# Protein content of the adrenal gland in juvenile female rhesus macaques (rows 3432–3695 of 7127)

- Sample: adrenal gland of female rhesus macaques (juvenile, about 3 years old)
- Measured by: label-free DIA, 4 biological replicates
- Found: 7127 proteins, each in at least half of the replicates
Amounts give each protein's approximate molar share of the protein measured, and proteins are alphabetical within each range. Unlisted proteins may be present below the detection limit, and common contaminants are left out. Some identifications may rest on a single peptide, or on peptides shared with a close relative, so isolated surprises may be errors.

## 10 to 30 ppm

| Gene or accession | Protein |
| --- | --- |
| A0A0H4LJN0 | Immunglobulin light chain variable region |
| A0A1D5Q0H3 |  |
| A0A1D5Q6T1 |  |
| A0A1D5QAE8 |  |
| A0A1D5QAG2 |  |
| A0A1D5QEX4 |  |
| A0A1D5QGY4 |  |
| A0A1D5QHN9 |  |
| A0A1D5QIQ3 |  |
| A0A1D5QMG6 | Ig-like domain-containing protein |
| A0A1D5QMJ9 |  |
| A0A1D5QN59 |  |
| A0A1D5QSP8 |  |
| A0A1D5QWJ8 |  |
| A0A1D5QYL9 |  |
| A0A1D5QYN4 |  |
| A0A1D5R1E8 |  |
| A0A1D5R698 |  |
| A0A1D5R823 |  |
| A0A1D5R951 |  |
| A0A1D5R9A7 |  |
| A0A1D5R9R3 |  |
| A0A1D5RC11 |  |
| A0A1D5RCC9 |  |
| A0A1D5RD66 |  |
| A0A1D5RE15 |  |
| A0A1D5RFA2 |  |
| A0A1D5RHF5 |  |
| A0A1D5RKV9 |  |
| A1BG | Alpha-1-B glycoprotein |
| ABCC3 | ATP binding cassette subfamily C member 3 |
| ABHD5 | 1-acylglycerol-3-phosphate O-acyltransferase ABHD5 |
| ACSM3 | medium-chain acyl-CoA ligase |
| ADPGK | ADP-dependent glucokinase |
| AGPAT1 | 1-acyl-sn-glycerol-3-phosphate acyltransferase |
| AGTRAP | Angiotensin II receptor associated protein |
| ALCAM | CD166 antigen |
| ANK1 | Ankyrin-1 |
| AP3S1 | AP-3 complex subunit sigma-1 |
| ASS1 | Argininosuccinate synthase |
| ATPAF2 | ATP synthase mitochondrial F1 complex assembly factor 2 |
| B3GNT4 | Hexosyltransferase |
| BCKDK | Protein-serine/threonine kinase |
| BDP1 | B double prime 1, subunit of RNA polymerase III transcription initiation factor IIIB |
| BLOC1S2 | Biosis of lysosomal organelles complex 1 subunit 2 |
| BMI1 | Polycomb complex protein BMI-1 |
| BPGM | Phosphoglycerate mutase |
| C16H17orf49 | BPTF-associated chromatin complex component 1 |
| C1H1orf50 | Chromosome 1 C1orf50 homolog |
| C1orf163 | Cytochrome c oxidase assembly factor 7 |
| CAD | Carbamoyl-phosphate synthetase 2, aspartate transcarbamylase, and dihydroorotase |
| CARM1 | Histone-arginine methyltransferase CARM1 |
| CCDC25 | Coiled-coil domain-containing protein 25 |
| CCNY | Cyclin Y |
| CD74 | Ia antigen-associated invariant chain |
| CDC73 | Parafibromin |
| CDKN1B | Cyclin-dependent kinase inhibitor 1B |
| CEND1 | Cell cycle exit and neuronal differentiation protein 1 |
| CHMP4A | Transmembrane 9 superfamily member |
| CMA1 | Chymase |
| COG2 | Conserved oligomeric Golgi complex subunit 2 |
| COMMD10 | COMM domain containing 10 |
| COX11 | Cytochrome c oxidase assembly protein COX11, mitochondrial |
| CRELD2 | protein disulfide-isomerase |
| CRTAP | Cartilage-associated protein |
| CWC15 | Spliceosome-associated protein CWC15 homolog |
| CYP4V2 | Cytochrome P450 4V2 |
| DCAKD | Dephospho-CoA kinase domain-containing protein |
| DGUOK | Deoxyguanosine kinase |
| DNAJC30 | DnaJ homolog subfamily C member 30, mitochondrial |
| DOCK1 | Dedicator of cytokinesis 1 |
| DYNC1I1 | Cytoplasmic dynein 1 intermediate chain 1 |
| DYSF | Dysferlin |
| EBNA1BP2 | rRNA-processing protein EBP2 |
| EDNRB | Endothelin receptor type B |
| EEF1AKMT1 | EEF1A lysine methyltransferase 1 |
| EGK_01827 | Sushi domain-containing protein |
| EGK_01965 | BAT2 N-terminal domain-containing protein |
| EGK_02462 | Endoplasmic reticulum-Golgi intermediate compartment protein |
| EGK_02495 | Protein CGI-301 |
| EGK_03188 | Selenoprotein O |
| EGK_03985 | Transmembrane protein 43 |
| EGK_04303 | CAP-Gly domain-containing protein |
| EGK_04325 | RILP-like protein 1 |
| EGK_04344 | Acetoacetyl-CoA synthetase |
| EGK_04487 | WH2 domain-containing protein |
| EGK_05097 | Vitellogenin domain-containing protein |
| EGK_05658 | LIM and senescent cell antigen-like-containing domain protein |
| EGK_06629 | Nuclear pore complex protein Nup98-Nup96 |
| EGK_11058 | NADP-retinol dehydrogenase |
| EGK_11301 | N-alpha-acetyltransferase 50 |
| EGK_11823 | Peroxisomal bifunctional enzyme |
| EGK_12841 | Casein kinase II subunit alpha |
| EGK_14957 | Adenosine 3'-phospho 5'-phosphosulfate transporter 1 |
| EGK_15316 | Solute carrier family 35 member D3 |
| EGK_15444 | D-aspartate oxidase |
| EGK_18416 | GOLD domain-containing protein |
| EGK_19207 | NudC domain-containing protein 1 |
| EGK_19372 | Cleavage and polyadenylation specificity factor subunit 1 |
| EGK_19449 | Enoyl-CoA hydratase domain-containing protein 3, mitochondrial |
| EGK_19960 | Pyridine nucleotide-disulfide oxidoreductase domain-containing protein 2 |
| EGK_21540 | Peptidase M60 domain-containing protein |
| EGK_21572 | Di-N-acetylchitobiase |
| EMC8 | ER membrane protein complex subunit 8 |
| EMILIN2 | EMILIN-2 |
| ENPP6 | Glycerophosphocholine cholinephosphodiesterase ENPP6 |
| EXOC1 | Exocyst complex component 1 |
| EXOC2 | Exocyst complex component 2 |
| EXOC8 | Exocyst complex component 8 |
| EXOSC2 | Exosome complex component RRP4 |
| F6R8A7 |  |
| F6RJP2 |  |
| F6S3T8 |  |
| F6U2S2 |  |
| F6UMF0 |  |
| F6UW16 |  |
| F6WIE8 |  |
| F6WLR7 |  |
| F6XD71 |  |
| F7AHN7 |  |
| F7ALB7 |  |
| F7D7T3 |  |
| F7DT48 |  |
| F7GLR3 |  |
| F7GXK2 |  |
| F7GZB2 |  |
| F7H6A0 |  |
| F7HC82 |  |
| F7HHI6 |  |
| F7HIJ0 |  |
| F7HKV9 |  |
| F7HM20 |  |
| F7HP24 |  |
| F7HPR8 |  |
| FAM114A2 | Protein FAM114A2 |
| FBXL20 | F-box/LRR-repeat protein 2 |
| FBXO7 | F-box only protein 7 |
| FNDC3A | Fibronectin type-III domain-containing protein 3A |
| FOCAD | Focadhesin |
| FXR2 | FMR1 autosomal homolog 2 |
| G7N9A1 |  |
| GABPA | GA-binding protein alpha chain |
| GGA2 | Golgi associated, gamma adaptin ear containing, ARF binding protein 2 |
| GGA3 | Golgi associated, gamma adaptin ear containing, ARF binding protein 3 |
| GMPR | GMP reductase |
| GOLGA5 | Golgin subfamily A member 5 |
| GPM6B | Glycoprotein M6B |
| GUCY1B1 | Guanylate cyclase soluble subunit beta-1 |
| HECTD1 | E3 ubiquitin-protein ligase |
| HGSNAT | Heparan-alpha-glucosaminide N-acetyltransferase |
| HIKESHI | Protein Hikeshi |
| I2CV65 |  |
| I2CXM5 |  |
| IFIT5 | Interferon-induced protein with tetratricopeptide repeats 5 |
| IL6ST | Interleukin-6 receptor subunit beta |
| JAK1 | Tyrosine-protein kinase |
| KCTD21 | BTB/POZ domain-containing protein KCTD21 |
| KIFBP | Nucleolar RNA helicase 2 |
| KLC2 | Kinesin light chain |
| LACTB | Serine beta-lactamase-like protein LACTB, mitochondrial |
| LOC702827 | Gamma-aminobutyric acid receptor-associated protein |
| LOC712294 | E3 ubiquitin-protein ligase HERC2 |
| LOC712324 | COMM domain containing 4 |
| LYN | Tyrosine-protein kinase |
| LYRM1 | LYR motif containing 1 |
| MAP3K20 | Mitogen-activated protein kinase kinase kinase 20 |
| MAP7D1 | MAP7 domain-containing protein 1 |
| MED16 | Mediator of RNA polymerase II transcription subunit 16 |
| MFAP1 | Microfibril associated protein 1 |
| MGAT2 | Alpha-1,6-mannosyl-glycoprotein 2-beta-N-acetylglucosaminyltransferase |
| MLF2 | Myeloid leukemia factor 2 |
| MPRIP | Myosin phosphatase Rho-interacting protein |
| MRPL54 | Large ribosomal subunit protein mL54 |
| MRPL9 | Large ribosomal subunit protein bL9m |
| MRPS35 | 28S ribosomal protein S35, mitochondrial isoform 1 |
| MTFR1L | Mitochondrial fission regulator |
| MTMR6 | Myotubularin related protein 6 |
| MUTYH | Adenine DNA glycosylase |
| MYCBP | MYC binding protein |
| MYO3B | non-specific serine/threonine protein kinase |
| MYO5A | Unconventional myosin-Va |
| NCK2 | Cytoplasmic protein |
| ND1 | NADH-ubiquinone oxidoreductase chain 1 |
| NEDD4L | E3 ubiquitin-protein ligase NEDD4-like |
| NFU1 | NFU1 iron-sulfur cluster scaffold homolog, mitochondrial |
| NHLRC3 | NHL repeat-containing protein 3 |
| NPEPL1 | Probable aminopeptidase NPEPL1 |
| NPHP1 | Nephrocystin-1 |
| NSUN2 | tRNA (cytosine(34)-C(5))-methyltransferase |
| NUB1 | NEDD8 ultimate buster 1 |
| NUDT19 | Nucleoside diphosphate-linked moiety X motif 19, mitochondrial |
| NUP205 | Nucleoporin 205 |
| NUP58 | Nucleoporin 58 |
| OGFOD3 | 2-oxoglutarate and iron-dependent oxygenase domain-containing protein 3 |
| PARN | Poly(A)-specific ribonuclease PARN |
| PCK1 | Phosphoenolpyruvate carboxykinase, cytosolic [GTP] |
| PCSK2 | Neuroendocrine convertase 2 |
| PEX6 | Peroxisomal ATPase PEX6 |
| PHYHD1 | Phytanoyl-CoA dioxygenase domain-containing protein 1 |
| PLSCR3 | Phospholipid scramblase |
| POFUT2 | GDP-fucose protein O-fucosyltransferase 2 |
| POLDIP3 | Polymerase delta-interacting protein 3 |
| POLR2L | DNA-directed RNA polymerases I, II, and III subunit RPABC5 |
| PPP4R3A | SMEK homolog 1 |
| PPP6C | Serine/threonine-protein phosphatase |
| PPT2 | Lysosomal thioesterase PPT2 |
| PRPF38A | Pre-mRNA-splicing factor 38A |
| PSAT1 | Phosphoserine aminotransferase |
| PTPRA | Receptor-type tyrosine-protein phosphatase alpha |
| PWP2 | Periodic tryptophan protein 2 homolog |
| RAB22A | RAB22A, member RAS onco family |
| RAB3GAP1 | Rab3 GTPase-activating protein catalytic subunit |
| RAB8B | small monomeric GTPase |
| RAE1 | Rae1 protein homolog |
| RAI14 | Retinoic acid induced 14 |
| RALGAPA2 | Ral GTPase activating protein catalytic subunit alpha 2 |
| RARS2 | Probable arginine--tRNA ligase, mitochondrial |
| RBM15 | RNA-binding protein 15 |
| RBMS1 | RNA binding motif single stranded interacting protein 1 |
| RBMS3 | RNA binding motif single stranded interacting protein 3 |
| REPS2 | RALBP1 associated Eps domain containing 2 |
| RPS6KA3 | Ribosomal protein S6 kinase |
| RWDD4 | RWD domain containing 4 |
| S100A8 | Protein S100 |
| SCG3 | Secretogranin-3 |
| SCG5 | Neuroendocrine protein 7B2 |
| SCGN | Secretagogin |
| SCYL1 | N-terminal kinase-like protein |
| SIRT5 | NAD-dependent protein deacylase sirtuin-5, mitochondrial |
| SLC25A36 | Solute carrier family 25 member 36 |
| SLC39A14 | Metal cation symporter ZIP14 |
| SMARCA1 | SWI/SNF related, matrix associated, actin dependent regulator of chromatin, subfamily a, member 1 |
| SMARCA5 | SWI/SNF related, matrix associated, actin dependent regulator of chromatin, subfamily a, member 5 |
| SNAP29 | Synaptosomal-associated protein 29 |
| SPG21 | Maspardin |
| SPON1 | Spondin-1 |
| SPTBN2 | Spectrin beta chain |
| SRR | Serine racemase |
| STK10 | non-specific serine/threonine protein kinase |
| STK11IP | Serine/threonine-protein kinase 11-interacting protein |
| STK4 | Serine/threonine-protein kinase 4 |
| SURF1 | SURF1-like protein |
| TAP1 | Antigen peptide transporter 1 |
| TBCE | Tubulin-specific chaperone E |
| TCOF1 | Treacle ribosome biosis factor 1 |
| TIMM10B | Mitochondrial import inner membrane translocase subunit |
| TMEM55B | Phosphatidylinositol-4,5-bisphosphate 4-phosphatase |
| TOR1A | Torsin |
| TPD52 | Tumor protein D52 |
| TPPP | Tubulin polymerization-promoting protein |
| TSC22D1 | TSC22 domain family protein 1 |
| TSPAN13 | Tetraspanin-13 |
| TTC9C | Tetratricopeptide repeat protein 9C |
| TUBA8 | Tubulin alpha chain |
| UBXN6 | UBX domain-containing protein 6 |
| UBXN7 | UBX domain-containing protein 7 |
| USE1 | Vesicle transport protein USE1 |
| USP24 | Ubiquitin carboxyl-terminal hydrolase 24 |
| USP33 | Ubiquitin carboxyl-terminal hydrolase |
| VEGFA | Vascular permeability factor |
| VPS18 | Vacuolar protein sorting-associated protein 18 homolog |
| VPS28 | Vacuolar protein sorting-associated protein 28 homolog |
| YIPF4 | Protein YIPF |
| YKT6 | Synaptobrevin homolog YKT6 |